Title: Mus musculus Mitotic-spindle organizing protein 1 (Mzt1)

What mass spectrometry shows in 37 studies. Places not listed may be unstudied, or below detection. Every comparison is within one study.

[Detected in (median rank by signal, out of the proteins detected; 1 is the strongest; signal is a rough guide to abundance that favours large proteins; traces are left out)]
• astrocytes; no. 2300 of 6800 (2 studies, 2100 to 2400)
• small cell lung cancer cells; no. 2100 of 5700 (1 study)
• splenic red pulp macrophages; no. 2700 of 6400 (1 study)
• Hepa 1-6 cells; no. 2300 of 4500 (1 study)
• microglia; no. 3200 of 8000 (2 studies, 1900 to 4400)
• hippocampus; no. 3000 of 6500 (3 studies, 1200 to 3800)
• cortex; no. 3100 of 6700 (1 study)
• back skin; no. 2400 of 3600 (1 study)
• spleen; no. 3800 of 8300 (2 studies, 3600 to 4000)
• embryonic stem cells; no. 3000 of 4900 (3 studies, 2400 to 4500)
• CD8+ T cells; no. 3900 of 7900 (1 study)
• brain; no. 4000 of 8300 (1 study)
• CD4+ T cells; no. 3400 of 5900 (2 studies, 3300 to 3400)
• embryonic fibroblasts; no. 3900 of 6900 (3 studies, 3500 to 4000)
• spermatocytes; no. 4000 of 7000 (1 study)
• peritoneal macrophages; no. 4000 of 6800 (1 study)
• hepatoma cells; no. 4500 of 8600 (1 study)
• pancreatic cancer cells; no. 4300 of 7100 (1 study)
• mast cells; no. 4200 of 6600 (1 study)
• primary myoblasts; no. 4100 of 6000 (1 study)
• hematopoietic progenitor cells; no. 4400 of 6600 (1 study)
• cerebellum; no. 4500 of 6800 (2 studies, 4100 to 4900)
• cytotoxic T cells; no. 4500 of 6600 (1 study)
• testis; no. 5500 of 9600 (2 studies, 3900 to 7100)
• T cells; no. 4900 of 7400 (1 study)
• blood progenitor cells; no. 5400 of 8300 (1 study)

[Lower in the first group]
• kidney of C57BL/6J mice; 4 weeks vs 1 week of age: 2x (n=10)
• oocytes isolated from mouse ovaries; postnatal day 5 vs day 2: 4.3x (n=6)
• primary hepatocytes isolated from liver of adult male C57BL/6NTac mice and 2D-cultured vs liver of adult male C57BL/6NTac mice; 24 h 2D culture of primary hepatocytes vs whole liver: 5x (n=8)
• sorted male germ cells from mouse testis; early pachytene vs zygotene spermatocytes: 1.8x (n=3)

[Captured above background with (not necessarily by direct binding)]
• affinity pull-downs from cultured mouse cells; wild-type bait pull-down vs control pull-down: quantified only in wild-type bait (n=3)